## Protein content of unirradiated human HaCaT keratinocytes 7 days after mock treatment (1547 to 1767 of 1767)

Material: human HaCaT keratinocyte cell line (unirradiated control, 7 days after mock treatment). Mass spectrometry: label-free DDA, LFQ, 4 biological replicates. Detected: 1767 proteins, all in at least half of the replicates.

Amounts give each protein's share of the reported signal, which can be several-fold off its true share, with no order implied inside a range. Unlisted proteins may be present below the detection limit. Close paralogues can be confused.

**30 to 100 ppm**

ADAM10
ADNP
ADPRS
ADRM1
AK3
AP1G1
APOL2
ATP2B4/ATP2B1
BRCC3
CBX1
CIAO1
COLGALT1
CPT2
CSK
CSNK2A2
CYB5R1
CYB5R3
DARS2
DCTN1
DCTPP1
DDRGK1
DENR
ECPAS
ERLIN1
ESYT1
EXOSC2
FABP5
FGFBP1
FIS1
FLOT2
FTO
GLRX5
GMFB/GMFG
GMPR2
GOLGA2
GPC1
HMBS
HP1BP3
HTRA2
INPP1
IPO9
LACTB
LAMC2
LETM1
LSM3
LSM7
ME2
MFF
MICALL1
MOGS
MRPL39
MRPL50
MRPS25
MSH2
MYBBP1A
MYG1
NDUFA2
NELFE
NNT
NPEPL1
NPLOC4
NSF
NUDCD2
NUP98
OAS3
OPA1
OXCT1
PGAM5
PGRMC1
PLEKHF2
PLSCR1
PNPT1
PPIE
PPIL4
RAB1A
RAB21
RAP2B
RPE
SDCBP
SDF4
SERPINB8
SH3GL1
SLC16A1
SLC25A13
SMARCE1
SPAG9
SPR
SPTLC1
STAU1
TACC2
TFAM
TFRC
TGFBI
TIAL1
TIPRL
TMED9
TMEM43
TMX1
TPP2
TSTD1
UBA3
VRK1

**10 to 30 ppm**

AFG3L2
AKAP13
ANKMY2
AP1B1
ARL8B/ARL8A
BUD31
C6orf132
CAMK2G
CCDC12
CCDC124
CLPP
CLPX
CLU
COA6
COPS5
COPS8
COQ6
CORO2A
CPSF1
DAG1
DNAAF5
DNAJA3
DNAJC7
DNAJC9
DOHH
DYNC1LI1
EEF1E1
EIF2B2
EIF2B3
ELAC2
EMC1
EXOSC1
FAM3C
FBLIM1
FIP1L1
FKBP8
FOXK1
GCLM
GNL3
HDGFL2
HEXB
HSD17B12
IMPA1
INPP4B
ISG15
KLF5
LANCL1
LYRM7
MAP2K1
MIPEP
MPPED2
MPST
MRPL11
MRPL17
MRPL21
NAA10
NAPA
NOP2
NTMT1
NUP107
NUP35
NUP37
NUP54
OCIAD2
OSBPL3
PAWR
PFDN1
PFDN6
PKN2
PLCD1
PMM2
POFUT1
POLR2A
PPP1CC
PRPF3
PRRC1
PSIP1
PSMG1
PTGFRN
PTK7
PTRH2
PYM1
RANBP3
RBM22
RECQL
RHOT2
RSL1D1
SAFB2
SCEL
SDF2
SEC11A
SH3GLB1
SLC25A12
SMARCA5
SMCHD1
SNX2
SPATS2L
SPRR1B
SPRYD4
SRC
SRSF5
STAM
SYK
TERF2IP
TJP3
TM9SF2
TMX2
TNPO3
TOX4/TOX3
TP63
TRAFD1
TRIP10
TXLNA
VAMP3/VAMP2
VAMP8
VPS28
WBP11
ZC3H11A

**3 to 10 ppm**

RBM26